== ARHGAP25, Rho GTPase activating protein 25, Sus scrofa ==

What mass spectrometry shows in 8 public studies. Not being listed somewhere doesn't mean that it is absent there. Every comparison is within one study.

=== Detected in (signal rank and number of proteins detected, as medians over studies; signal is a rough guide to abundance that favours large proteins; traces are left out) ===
- peripheral blood mononuclear cells | no. 440 of 2800 (1 study)
- lung | no. 1500 of 4600 (1 study)
- lung | no. 1900 of 6100 (1 study)
- lung lower lobe | no. 1400 of 3200 (1 study)
- airway leukocytes | no. 1300 of 2400 (1 study)
- lung upper lobe | no. 1500 of 2900 (1 study)
- endometrium | no. 2000 of 5100 (1 study)
- liver | no. 3600 of 5600 (1 study)
- right ventricle | no. 3400 of 5000 (1 study)
- right atrium | no. 3500 of 5200 (1 study)
- left ventricle | no. 3400 of 5000 (1 study)
- left atrium | no. 3600 of 5200 (1 study)